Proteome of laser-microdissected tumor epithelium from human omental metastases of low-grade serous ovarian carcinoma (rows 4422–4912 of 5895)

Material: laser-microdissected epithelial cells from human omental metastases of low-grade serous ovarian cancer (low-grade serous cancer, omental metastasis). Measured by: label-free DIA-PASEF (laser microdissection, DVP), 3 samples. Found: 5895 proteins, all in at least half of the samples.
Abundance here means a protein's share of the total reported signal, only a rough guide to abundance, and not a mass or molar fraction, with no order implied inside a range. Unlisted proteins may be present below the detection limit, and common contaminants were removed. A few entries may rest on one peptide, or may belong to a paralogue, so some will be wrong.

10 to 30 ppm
symbol	description
AAMP	Angio-associated migratory cell protein
ACAP2	Arf-GAP with coiled-coil, ANK repeat and PH domain-containing protein 2
ACE	Angiotensin-converting enzyme
ACYP1	Acylphosphatase-1
ADGRG1	Adhesion G-protein coupled receptor G1
AGAP3	Arf-GAP with GTPase, ANK repeat and PH domain-containing protein 3
AIF1	Allograft inflammatory factor 1
AJUBA	LIM domain-containing protein ajuba
AKAP13	A-kinase anchor protein 13
AKAP8	A-kinase anchor protein 8
ALG11	GDP-Man:Man(3)GlcNAc(2)-PP-Dol alpha-1,2-mannosyltransferase
ALG5	Dolichyl-phosphate beta-glucosyltransferase
ALG9	Alpha-1,2-mannosyltransferase ALG9
AMBP	Protein AMBP
ANAPC1	Anaphase-promoting complex subunit 1
ANAPC2	Anaphase-promoting complex subunit 2
ANAPC5	Anaphase-promoting complex subunit 5
ANKRD22	Ankyrin repeat domain-containing protein 22
ANKZF1	tRNA endonuclease ANKZF1
AP1S2	AP-1 complex subunit sigma-2
AP1S3	AP-1 complex subunit sigma-3
AP3M1	AP-3 complex subunit mu-1
AP3M2	AP-3 complex subunit mu-2
APPL2	DCC-interacting protein 13-beta
ARHGAP26	Rho GTPase-activating protein 26
ARHGEF16	Rho guanine nucleotide exchange factor 16
ARHGEF17	Rho guanine nucleotide exchange factor 17
ARHGEF40	Rho guanine nucleotide exchange factor 40
ARL2BP	ADP-ribosylation factor-like protein 2-binding protein
ARMCX1	Armadillo repeat-containing X-linked protein 1
ARNT	Aryl hydrocarbon receptor nuclear translocator
ARRDC1	Arrestin domain-containing protein 1
ASB9	Ankyrin repeat and SOCS box protein 9
ASPSCR1	Tether containing UBX domain for GLUT4
ATP6V0D2	V-type proton ATPase subunit d 2
ATRX	Transcriptional regulator ATRX
ATXN1L	Ataxin-1-like
ATXN3	Ataxin-3
B4GAT1	Beta-1,4-glucuronyltransferase 1
BAG4	BAG family molecular chaperone regulator 4
BBS2	BBSome complex member BBS2
BCCIP	BRCA2 and CDKN1A-interacting protein
BIRC6	Dual E2 ubiquitin-conjugating enzyme/E3 ubiquitin-protein ligase BIRC6
BLOC1S1	Biogenesis of lysosome-related organelles complex 1 subunit 1
BLOC1S4	Biogenesis of lysosome-related organelles complex 1 subunit 4
BLTP2	Bridge-like lipid transfer protein family member 2
BRD3	Bromodomain-containing protein 3
BRD8	Bromodomain-containing protein 8
BTAF1	TATA-binding protein-associated factor 172
C1GALT1	Glycoprotein-N-acetylgalactosamine 3-beta-galactosyltransferase 1
C1orf198	Uncharacterized protein C1orf198
C1orf226	Uncharacterized protein C1orf226
C1R	Complement C1r subcomponent
CA9	Carbonic anhydrase 9
CAAP1	Caspase activity and apoptosis inhibitor 1
CABLES1	CDK5 and ABL1 enzyme substrate 1
CACNA1S	Voltage-dependent L-type calcium channel subunit alpha-1S
CALB2	Calretinin
CAMSAP3	Calmodulin-regulated spectrin-associated protein 3
CAP2	Adenylyl cyclase-associated protein 2
CAPN6	Calpain-6
CBX6	Chromobox protein homolog 6
CCDC137	Coiled-coil domain-containing protein 137
CCDC50	Coiled-coil domain-containing protein 50
CCDC51	Mitochondrial potassium channel
CCDC88C	Protein Daple
CDC42BPG	Serine/threonine-protein kinase MRCK gamma
CDH3	Cadherin-3
CDK7	Cyclin-dependent kinase 7
CDR2L	Cerebellar degeneration-related protein 2-like
CDYL	Chromodomain Y-like protein
CEP131	Centrosomal protein of 131 kDa
CEP170B	Centrosomal protein of 170 kDa protein B
CES2	Cocaine esterase
CHCHD4	Mitochondrial intermembrane space import and assembly protein 40
CHMP4C	Charged multivesicular body protein 4c
CHMP7	Charged multivesicular body protein 7
CHST6	Carbohydrate sulfotransferase 6
CLASP1	CLIP-associating protein 1
CLCN7	H(+)/Cl(-) exchange transporter 7
CLEC3B	Tetranectin
CLK2	Dual specificity protein kinase CLK2
CMTM6	CKLF-like MARVEL transmembrane domain-containing protein 6
CNN1	Calponin-1
CNNM4	Metal transporter CNNM4
CNOT6L	CCR4-NOT transcription complex subunit 6-like
COA6	Cytochrome c oxidase assembly factor 6 homolog
COL6A6	Collagen alpha-6(VI) chain
COL7A1	Collagen alpha-1(VII) chain
COMMD3	COMM domain-containing protein 3
COMMD7	COMM domain-containing protein 7
COMTD1	Catechol O-methyltransferase domain-containing protein 1
COPS7B	COP9 signalosome complex subunit 7b
COQ6	Ubiquinone biosynthesis monooxygenase COQ6, mitochondrial
COX15	Heme A synthase COX15
COX6A1	Cytochrome c oxidase subunit 6A1, mitochondrial
CRELD1	Protein disulfide isomerase CRELD1
CRP	C-reactive protein
CRYZL1	Quinone oxidoreductase-like protein 1
CTDSP1	Carboxy-terminal domain RNA polymerase II polypeptide A small phosphatase 1
CTSS	Cathepsin S
CTTNBP2NL	CTTNBP2 N-terminal-like protein
CYBB	NADPH oxidase 2
CYP20A1	Cytochrome P450 20A1
CYP4X1	Cytochrome P450 4X1
DACT1	Dapper homolog 1
DCAF12L1	DDB1- and CUL4-associated factor 12-like protein 1
DCAF5	DDB1- and CUL4-associated factor 5
DCDC2	Doublecortin domain-containing protein 2
DEF6	Differentially expressed in FDCP 6 homolog
DENND10	DENN domain-containing protein 10
DENND4C	DENN domain-containing protein 4C
DHRS3	Short-chain dehydrogenase/reductase 3
DIAPH2	Protein diaphanous homolog 2
DIMT1	Dimethyladenosine transferase
DIP2A	Disco-interacting protein 2 homolog A
DIP2B	Disco-interacting protein 2 homolog B
DLG3	Disks large homolog 3
DMTN	Dematin
DNAH5	Dynein axonemal heavy chain 5
DNAJB12	DnaJ homolog subfamily B member 12
DUS3L	tRNA-dihydrouridine(47) synthase [NAD(P)(+)]-like
DUSP3	Dual specificity protein phosphatase 3
DVL2	Segment polarity protein dishevelled homolog DVL-2
DYNLT1	Dynein light chain Tctex-type 1
EHHADH	Peroxisomal bifunctional enzyme
EHMT1	Histone-lysine N-methyltransferase EHMT1
EIF3M	Eukaryotic translation initiation factor 3 subunit M
ELMO2	Engulfment and cell motility protein 2
ELP2	Elongator complex protein 2
EMC4	ER membrane protein complex subunit 4
EMC7	Endoplasmic reticulum membrane protein complex subunit 7
EMX2	Homeobox protein EMX2
ENGASE	Cytosolic endo-beta-N-acetylglucosaminidase
EPHX4	Epoxide hydrolase 4
EPN2	Epsin-2
ERAP2	Endoplasmic reticulum aminopeptidase 2
ERC1	ELKS/Rab6-interacting/CAST family member 1
ERCC2	General transcription and DNA repair factor IIH helicase subunit XPD
EXOSC7	Exosome complex component RRP42
F9	Coagulation factor IX
FAM114A2	Protein FAM114A2
FAM168A	Protein FAM168A
FAM20A	Pseudokinase FAM20A
FAM98C	Protein FAM98C
FARS2	Phenylalanine--tRNA ligase, mitochondrial
FASTKD2	FAST kinase domain-containing protein 2, mitochondrial
FAT2	Protocadherin Fat 2
FBXL18	F-box/LRR-repeat protein 18
FBXL8	F-box/LRR-repeat protein 8
FBXO4	F-box only protein 4
FIBP	Acidic fibroblast growth factor intracellular-binding protein
FMNL2	Formin-like protein 2
FNBP1L	Formin-binding protein 1-like
FNBP4	Formin-binding protein 4
FOXRED1	FAD-dependent oxidoreductase domain-containing protein 1
FTSJ1	tRNA (cytidine(32)/guanosine(34)-2'-O)-methyltransferase
FZD6	Frizzled-6
GADD45GIP1	Large ribosomal subunit protein mL64
GALT	Galactose-1-phosphate uridylyltransferase
GATC	Glutamyl-tRNA(Gln) amidotransferase subunit C, mitochondrial
GEMIN4	Gem-associated protein 4
GIMAP4	GTPase IMAP family member 4
GLE1	mRNA export factor GLE1
GM2A	Ganglioside GM2 activator
GMEB2	Glucocorticoid modulatory element-binding protein 2
GMPR	GMP reductase 1
GNAI1	Guanine nucleotide-binding protein G(i) subunit alpha-1
GNPAT	Dihydroxyacetone phosphate acyltransferase
GPAT3	Glycerol-3-phosphate acyltransferase 3
GPATCH8	G patch domain-containing protein 8
GPC1	Glypican-1
GPR108	Protein GPR108
GPR89A/GPR89B	Golgi pH regulator A
GPRC5C	G-protein coupled receptor family C group 5 member C
GPX3	Glutathione peroxidase 3
GRHL2	Grainyhead-like protein 2 homolog
GRIK1	Glutamate receptor ionotropic, kainate 1
GSDME	Gasdermin-E
GSK3A	Glycogen synthase kinase-3 alpha
GSTZ1	Maleylacetoacetate isomerase
HBG1	Hemoglobin subunit gamma-1
HCLS1	Hematopoietic lineage cell-specific protein
HIP1R	Huntingtin-interacting protein 1-related protein
HK2	Hexokinase-2
HLA-DQA1	HLA class II histocompatibility antigen, DQ alpha 1 chain
HMGA2	High mobility group protein HMGI-C
HNMT	Histamine N-methyltransferase
HOMER3	Homer protein homolog 3
HS2ST1	Heparan sulfate 2-O-sulfotransferase 1
HSD17B7	3-keto-steroid reductase/17-beta-hydroxysteroid dehydrogenase 7
IFI35	Interferon-induced 35 kDa protein
IFIT5	Interferon-induced protein with tetratricopeptide repeats 5
IFT122	Intraflagellar transport protein 122 homolog
IFT52	Intraflagellar transport protein 52 homolog
IFT74	Intraflagellar transport protein 74 homolog
IGHA2	Immunoglobulin heavy constant alpha 2
IGHV3-30/IGHV3-33/IGHV3-30-3/…	Immunoglobulin heavy variable 3-30
IGHV3-7	Immunoglobulin heavy variable 3-7
IGKV2-28/IGKV2D-28	Immunoglobulin kappa variable 2-28
IGLV1-47	Immunoglobulin lambda variable 1-47
IKBKB	Inhibitor of nuclear factor kappa-B kinase subunit beta
ING1	Inhibitor of growth protein 1
INTS14	Integrator complex subunit 14
INTS4	Integrator complex subunit 4
IPO11	Importin-11
IQCG	Isoform of Q9H095, Dynein regulatory complex protein 9
ISG15	Ubiquitin-like protein ISG15
ISY1	Pre-mRNA-splicing factor ISY1 homolog
ITCH	E3 ubiquitin-protein ligase Itchy homolog
ITPRID2	Protein ITPRID2
JAGN1	Protein jagunal homolog 1
KAZN	Kazrin
KCNAB2	Voltage-gated potassium channel subunit beta-2
KCTD18	BTB/POZ domain-containing protein KCTD18
KDELR1	ER lumen protein-retaining receptor 1
KDM4A	Lysine-specific demethylase 4A
KIAA1671	Uncharacterized protein KIAA1671
KIF21A	Kinesin-like protein KIF21A
KIF5C	Kinesin heavy chain isoform 5C
KIFAP3	Kinesin-associated protein 3
KIFBP	KIF-binding protein
LAMA4	Laminin subunit alpha-4
LETMD1	LETM1 domain-containing protein 1
LIMCH1	LIM and calponin homology domains-containing protein 1
LRSAM1	E3 ubiquitin-protein ligase LRSAM1
LUC7L2	Putative RNA-binding protein Luc7-like 2
LZIC	Protein LZIC
MAB21L4	Protein mab-21-like 4
MAN1A2	Mannosyl-oligosaccharide 1,2-alpha-mannosidase IB
MAN2B1	Lysosomal alpha-mannosidase
MAP3K6	Mitogen-activated protein kinase kinase kinase 6
MAPK9	Mitogen-activated protein kinase 9
MCM3AP	Germinal-center associated nuclear protein
ME1	NADP-dependent malic enzyme
MECOM	Histone-lysine N-methyltransferase MECOM
MED1	Mediator of RNA polymerase II transcription subunit 1
MED4	Mediator of RNA polymerase II transcription subunit 4
MED6	Mediator of RNA polymerase II transcription subunit 6
METAP1	Methionine aminopeptidase 1
MICALL2	MICAL-like protein 2
MICU1	Calcium uptake protein 1, mitochondrial
MINK1	Misshapen-like kinase 1
MINPP1	Multiple inositol polyphosphate phosphatase 1
MPO	Myeloperoxidase
MPP7	MAGUK p55 subfamily member 7
MRPL2	Large ribosomal subunit protein uL2m
MRPL49	Large ribosomal subunit protein mL49
MRPL55	Large ribosomal subunit protein mL55
MRPS18B	Small ribosomal subunit protein mS40
MRPS25	Small ribosomal subunit protein mS25
MTFP1	Mitochondrial fission process protein 1
MTMR12	Myotubularin-related protein 12
MTMR9	Myotubularin-related protein 9
MTPAP	Poly(A) RNA polymerase, mitochondrial
MVD	Diphosphomevalonate decarboxylase
MX1	Interferon-induced GTP-binding protein Mx1
MXRA5	Matrix-remodeling-associated protein 5
MYO1E	Unconventional myosin-Ie
MYO9B	Unconventional myosin-IXb
NADSYN1	Glutamine-dependent NAD(+) synthetase
NAV2	Neuron navigator 2
NBEAL2	Neurobeachin-like protein 2
NCK1	SH2/SH3 adapter protein NCK1
NCOR1	Nuclear receptor corepressor 1
NDUFAF7	Protein arginine methyltransferase NDUFAF7, mitochondrial
NEFM	Neurofilament medium polypeptide
NEK1	Serine/threonine-protein kinase Nek1
NFATC2IP	NFATC2-interacting protein
NFU1	NFU1 iron-sulfur cluster scaffold homolog, mitochondrial
NKAP	NF-kappa-B-activating protein
NLRP2	NACHT, LRR and PYD domains-containing protein 2
NMI	N-myc-interactor
NOM1	Nucleolar MIF4G domain-containing protein 1
NOS1	Nitric oxide synthase 1
NOVA2	RNA-binding protein Nova-2
NQO2	Ribosyldihydronicotinamide dehydrogenase [quinone]
NRF1	Nuclear respiratory factor 1
NRP2	Neuropilin-2
NSL1	Kinetochore-associated protein NSL1 homolog
NT5C3A	Cytosolic 5'-nucleotidase 3A
NT5DC2	5'-nucleotidase domain-containing protein 2
NT5DC3	5'-nucleotidase domain-containing protein 3
NUDT14	Uridine diphosphate glucose pyrophosphatase NUDT14
NUDT15	Nucleotide triphosphate diphosphatase NUDT15
NUDT2	Bis(5'-nucleosyl)-tetraphosphatase [asymmetrical]
NUDT3	Diphosphoinositol polyphosphate phosphohydrolase 1
NUDT9	ADP-ribose pyrophosphatase, mitochondrial
NUMB	Protein numb homolog
OGFOD2	2-oxoglutarate and iron-dependent oxygenase domain-containing protein 2
OGFOD3	2-oxoglutarate and iron-dependent oxygenase domain-containing protein 3
OLFML2B	Olfactomedin-like protein 2B
OSBPL9	Oxysterol-binding protein-related protein 9
PANK2	Pantothenate kinase 2, mitochondrial
PC	Pyruvate carboxylase, mitochondrial
PDCL3	Phosducin-like protein 3
PDE1A	Dual specificity calcium/calmodulin-dependent 3',5'-cyclic nucleotide phosphodiesterase 1A
PDE1C	Dual specificity calcium/calmodulin-dependent 3',5'-cyclic nucleotide phosphodiesterase 1C
PDE6D	Retinal rod rhodopsin-sensitive cGMP 3',5'-cyclic phosphodiesterase subunit delta
PDZD11	PDZ domain-containing protein 11
PEG10	Retrotransposon-derived protein PEG10
PEX10	Peroxisome biogenesis factor 10
PEX19	Peroxisomal biogenesis factor 19
PFKFB3	6-phosphofructo-2-kinase/fructose-2,6-bisphosphatase 3
PGPEP1	Pyroglutamyl-peptidase 1
PHAX	Phosphorylated adapter RNA export protein
PHC2	Polyhomeotic-like protein 2
PHC3	Polyhomeotic-like protein 3
PHRF1	PHD and RING finger domain-containing protein 1
PIAS3	E3 SUMO-protein ligase PIAS3
PIBF1	Progesterone-induced-blocking factor 1
PIERCE1	Piercer of microtubule wall 1 protein
PIEZO1	Piezo-type mechanosensitive ion channel component 1
PIR	Pirin
PITPNC1	Cytoplasmic phosphatidylinositol transfer protein 1
PLEKHG3	Pleckstrin homology domain-containing family G member 3
PLGRKT	Plasminogen receptor (KT)
PLPP3	Phospholipid phosphatase 3
PLXNB1	Plexin-B1
PMF1	Polyamine-modulated factor 1
PNISR	Arginine/serine-rich protein PNISR
POGK	Pogo transposable element with KRAB domain
POLG	DNA polymerase subunit gamma-1
POLR1G	DNA-directed RNA polymerase I subunit RPA34
POLR2D	DNA-directed RNA polymerase II subunit RPB4
POLR2G	DNA-directed RNA polymerase II subunit RPB7
POLR2I	DNA-directed RNA polymerase II subunit RPB9
POMGNT2	Protein O-linked-mannose beta-1,4-N-acetylglucosaminyltransferase 2
POTEI	POTE ankyrin domain family member I
PPFIBP1	Liprin-beta-1
PPM1B	Protein phosphatase 1B
PPP1R12C	Protein phosphatase 1 regulatory subunit 12C
PPP1R14B	Protein phosphatase 1 regulatory subunit 14B
PPP2R5E	Serine/threonine-protein phosphatase 2A 56 kDa regulatory subunit epsilon isoform
PPP3R1	Calcineurin subunit B type 1
PPP4R2	Serine/threonine-protein phosphatase 4 regulatory subunit 2
PRKCA	Protein kinase C alpha type
PRKCI	Protein kinase C iota type
PROCR	Endothelial protein C receptor
PSMD10	26S proteasome non-ATPase regulatory subunit 10
PSTPIP2	Proline-serine-threonine phosphatase-interacting protein 2
PTPN2	Tyrosine-protein phosphatase non-receptor type 2
PTPRU	Receptor-type tyrosine-protein phosphatase U
QPCTL	Glutaminyl-peptide cyclotransferase-like protein
QTRT2	Queuine tRNA-ribosyltransferase accessory subunit 2
RAB29	Ras-related protein Rab-7L1
RAB40C	Ras-related protein Rab-40C
RALBP1	RalA-binding protein 1
RAMAC	RNA guanine-N7 methyltransferase activating subunit
RARS2	Probable arginine--tRNA ligase, mitochondrial
RBBP6	E3 ubiquitin-protein ligase RBBP6
RBCK1	RanBP-type and C3HC4-type zinc finger-containing protein 1
RBM38	RNA-binding protein 38
RBM6	RNA-binding protein 6
RELN	Reelin
RETSAT	All-trans-retinol 13,14-reductase
RFC1	Replication factor C subunit 1
RFTN1	Raftlin
RHBDD2	Rhomboid domain-containing protein 2
RIN1	Ras and Rab interactor 1
RIOX2	Ribosomal oxygenase 2
RNASEH2A	Ribonuclease H2 subunit A
RNASEH2C	Ribonuclease H2 subunit C
RNF31	E3 ubiquitin-protein ligase RNF31
RP2	Protein XRP2
RPP14	Ribonuclease P protein subunit p14
RPS19BP1	Active regulator of SIRT1
RSRC1	Serine/Arginine-related protein 53
RTCA	RNA 3'-terminal phosphate cyclase
RWDD1	RWD domain-containing protein 1
RYR2	Ryanodine receptor 2
SARDH	Sarcosine dehydrogenase, mitochondrial
SBNO1	Protein strawberry notch homolog 1
SCARA3	Scavenger receptor class A member 3
SDC1	Syndecan-1
SELENOT	Thioredoxin reductase-like selenoprotein T
SEPTIN3	Neuronal-specific septin-3
SERINC5	Serine incorporator 5
SERPINA4	Kallistatin
SETD1A	Histone-lysine N-methyltransferase SETD1A
SETD3	Actin-histidine N-methyltransferase
SFT2D2	Vesicle transport protein SFT2B
SFXN4	Sideroflexin-4
SGF29	SAGA-associated factor 29
SGTA	Small glutamine-rich tetratricopeptide repeat-containing protein alpha
SH3BGRL2	SH3 domain-binding glutamic acid-rich-like protein 2
SH3BP1	SH3 domain-binding protein 1
SH3BP4	SH3 domain-binding protein 4
SH3KBP1	SH3 domain-containing kinase-binding protein 1
SH3TC2	SH3 domain and tetratricopeptide repeat-containing protein 2
SHROOM3	Protein Shroom3
SIGIRR	Single Ig IL-1-related receptor
SIPA1L1	Signal-induced proliferation-associated 1-like protein 1
SIRT3	NAD-dependent protein deacetylase sirtuin-3, mitochondrial
SLAIN2	SLAIN motif-containing protein 2
SLC12A9	Solute carrier family 12 member 9
SLC1A3	Excitatory amino acid transporter 1
SLC25A29	Mitochondrial basic amino acids transporter
SLC25A36/SLC25A33	Solute carrier family 25 member 36
SLC29A2	Equilibrative nucleoside transporter 2
SLC35A2	UDP-galactose translocator
SLC43A3	Equilibrative nucleobase transporter 1
SLFN11	Schlafen family member 11
SLMAP	Sarcolemmal membrane-associated protein
SMAD4	Mothers against decapentaplegic homolog 4
SMARCAL1	SWI/SNF-related matrix-associated actin-dependent regulator of chromatin subfamily A-like protein 1
SMC5	Structural maintenance of chromosomes protein 5
SMPDL3B	Acid sphingomyelinase-like phosphodiesterase 3b
SMURF1	E3 ubiquitin-protein ligase SMURF1
SNF8	Vacuolar-sorting protein SNF8
SNX4	Sorting nexin-4
SOS1	Son of sevenless homolog 1
SP3	Transcription factor Sp3
SPAG7	Sperm-associated antigen 7
SPARC	SPARC
SPECC1L	Cytospin-A
SPG21	Maspardin
SPINT2	Kunitz-type protease inhibitor 2
SRBD1	S1 RNA-binding domain-containing protein 1
STK11IP	Serine/threonine-protein kinase 11-interacting protein
STK26	Serine/threonine-protein kinase 26
STK4	Serine/threonine-protein kinase 4
STRN3	Striatin-3
STX5	Syntaxin-5
STX8	Syntaxin-8
SUGP1	SURP and G-patch domain-containing protein 1
SULT2B1	Sulfotransferase 2B1
SVIL	Supervillin
SYAP1	Synapse-associated protein 1
SZRD1	SUZ RNA-binding domain-containing
TAF7	Transcription initiation factor TFIID subunit 7
TAMM41	Phosphatidate cytidylyltransferase, mitochondrial
TAOK1	Serine/threonine-protein kinase TAO1
TAPBPL	Tapasin-related protein
TAPT1	Transmembrane anterior posterior transformation protein 1 homolog
TASOR	Protein TASOR
TATDN3	Deoxyribonuclease TATDN3
TBC1D22A	TBC1 domain family member 22A
TBC1D23	TBC1 domain family member 23
TBC1D4	TBC1 domain family member 4
TBCE	Tubulin-specific chaperone E
TCEA3	Transcription elongation factor A protein 3
TCF25	Ribosome quality control complex subunit TCF25
TELO2	Telomere length regulation protein TEL2 homolog
TFAP2A	Transcription factor AP-2-alpha
TFAP2D	Transcription factor AP-2-delta
TGFB1I1	Transforming growth factor beta-1-induced transcript 1 protein
TGFB2	Transforming growth factor beta-2 proprotein
TGFBRAP1	Transforming growth factor-beta receptor-associated protein 1
THAP11	THAP domain-containing protein 11
TIMM8A	Mitochondrial import inner membrane translocase subunit Tim8 A
TLE3	Transducin-like enhancer protein 3
TMEM177	Transmembrane protein 177
TMEM214	Transmembrane protein 214
TMEM30A	Cell cycle control protein 50A
TMEM70	Transmembrane protein 70, mitochondrial
TMF1	TATA element modulatory factor
TMPPE	Transmembrane protein with metallophosphoesterase domain
TOX4	TOX high mobility group box family member 4
TRABD	TraB domain-containing protein
TRAPPC8	Trafficking protein particle complex subunit 8
TRIP4	Activating signal cointegrator 1
TRPV4	Transient receptor potential cation channel subfamily V member 4
TTC28	Tetratricopeptide repeat protein 28
UBE2H	Ubiquitin-conjugating enzyme E2 H
UBFD1	Ubiquitin domain-containing protein UBFD1
UCK2	Uridine-cytidine kinase 2
UNC93B1	Protein unc-93 homolog B1
UQCC1	Ubiquinol-cytochrome c reductase complex assembly factor 1
USP48	Ubiquitin carboxyl-terminal hydrolase 48
UXS1	UDP-glucuronic acid decarboxylase 1
UXT	Protein UXT
VANGL2	Vang-like protein 2
VASN	Vasorin
VILL	Villin-like protein
VPS39	Vam6/Vps39-like protein
VPS53	Vacuolar protein sorting-associated protein 53 homolog
VPS72	Vacuolar protein sorting-associated protein 72 homolog
VPS8	Vacuolar protein sorting-associated protein 8 homolog
VRK3	Serine/threonine-protein kinase VRK3
WARS2	Tryptophan--tRNA ligase, mitochondrial
WDR4	tRNA (guanine-N(7)-)-methyltransferase non-catalytic subunit WDR4
XRCC4	DNA repair protein XRCC4
ZC3HAV1L	Zinc finger CCCH-type antiviral protein 1-like
ZFAND1	AN1-type zinc finger protein 1
ZMYM4	Zinc finger MYM-type protein 4
ZNF384	Zinc finger protein 384
ZNF503	Zinc finger protein 503
ZNF629	Zinc finger protein 629
ZNF687	Zinc finger protein 687
ZNHIT2	Zinc finger HIT domain-containing protein 2